Chaperone protein ClpB3, chloroplastic (CLPB3) in Arabidopsis thaliana [Q9LF37]

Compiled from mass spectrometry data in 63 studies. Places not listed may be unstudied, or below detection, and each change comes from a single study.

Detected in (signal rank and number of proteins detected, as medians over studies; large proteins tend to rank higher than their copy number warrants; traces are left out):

cell suspension culture; #250 of 4800 (1 study)
leaf epidermis; #320 of 3700 (1 study)
leaf epidermis (Arabidopsis thaliana with Fusarium graminearum); #320 of 3600 (1 study)
seedling; #630 of 3800 (18 studies, middle half 460 to 1300)
leaf; #540 of 2300 (16 studies, middle half 410 to 640)
whole plant; #870 of 4600 (5 studies, 600 to 2500)
shoot; #860 of 4400 (5 studies, 560 to 1000)
seedling (Arabidopsis thaliana with Actinacidiphila cocklensis); #630 of 2400 (1 study)
seedling (Arabidopsis thaliana with Actinacidiphila bryophytorum); #670 of 2400 (1 study)
cultured cells; #820 of 3500 (3 studies, 670 to 2900)
mature pollen; #1400 of 3700 (1 study)
seed; #2300 of 7800 (1 study)
rosette; #1600 of 3800 (3 studies, 600 to 1600)
root; #3000 of 6600 (5 studies, 2200 to 3100)

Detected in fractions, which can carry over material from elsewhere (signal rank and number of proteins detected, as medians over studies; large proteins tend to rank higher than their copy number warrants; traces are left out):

leaf, ammonium sulfate fraction; #57 of 1300 (1 study)
cotyledon, soluble fraction; #240 of 1800 (1 study)
leaf, chloroplasts; #210 of 1400 (1 study)
cell suspension culture, soluble fraction; #610 of 6000 (1 study)
chloroplasts; #700 of 3700 (1 study)

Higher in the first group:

rosette leaves of Arabidopsis thaliana Col-0 plants | combined high light and chilling stress (72 h) vs control conditions, in Col-0 | 1.6-fold (n=3)
leaves of 4-week-old Arabidopsis thaliana Col-0 plants | heat stress (42 °C, 2 h) vs untreated | 4.5-fold (n=3)
apoplastic cell wall-associated proteins extracted with CaCl2 from rosettes of Arabidopsis thaliana accession Col-0 | cold acclimation vs non-acclimated | 2.7-fold (n=4)
seeds of Arabidopsis thaliana accession Cvi-0 vs seeds of Arabidopsis thaliana accession Col-0 | Cvi-0 vs Col-0, imbibed seeds, polysomal fraction | 2-fold (n=3)
seedlings of Arabidopsis thaliana Col-0 | clpc1 mutant vs wild type | 2-fold (n=3)
seedlings of Arabidopsis thaliana Col-0 | gun1-101 clpc1 double mutant (20 days) vs wild type (11 days) | 1.8-fold (n=3)
whole seedlings of Arabidopsis thaliana Col-0 grown 3 days in the dark | 24 h white light vs 0 h (etiolated) | 2-fold (n=3)
whole seedlings of Arabidopsis thaliana Col-0 grown 3 days in the dark | 48 h white light vs 0 h (etiolated) | 2.9-fold (n=3)
whole seedlings of Arabidopsis thaliana Col-0 grown 3 days in the dark | 72 h white light vs 0 h (etiolated) | 1.7-fold (n=3)
whole seedlings of Arabidopsis thaliana Col-0 grown 3 days in the dark | 96 h white light vs 0 h (etiolated) | 2.9-fold (n=3)
rof1 rof2 double mutant Arabidopsis thaliana seedlings | heat acclimation (37 °C, 4.5 h) vs control 22 °C, rof1 rof2 double mutant | 8.6-fold (n=3)

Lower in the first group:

6-day-old Arabidopsis thaliana Col-0 seedlings | lincomycin vs untreated, in Col-0 | 1.6-fold (n=3)
6-day-old Arabidopsis thaliana gun1-102 mutant seedlings | lincomycin vs untreated, in gun1-102 mutant | 1.6-fold (n=3)
Arabidopsis thaliana Col-0 plants | carbon starvation vs control with carbon | 1.8-fold (n=4)
Arabidopsis thaliana plants | carbon starvation vs control with carbon, in atg5 knockout | 1.8-fold (n=4)
Arabidopsis thaliana plants | carbon starvation vs control with carbon, in atg7 knockout | 2-fold (n=4)
Arabidopsis thaliana plants | carbon starvation vs control with carbon, in atg8 nine-gene mutant | 1.7-fold (n=4)

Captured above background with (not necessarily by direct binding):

streptavidin pull-downs of biotinylated proteins from leaves of Arabidopsis thaliana plants | Tic22-TurboID vs no TurboID, Col-0, high light | 13-fold (n=3)
anti-GFP pull-downs from three-week-old Arabidopsis thaliana plants | SWP73B-YFP pull-down vs YFP-only control | 2.2-fold (n=6)
click-enriched newly synthesized proteins from Arabidopsis thaliana seedlings | AHA-labelled click enrichment vs no-AHA control | 2.8-fold (n=4)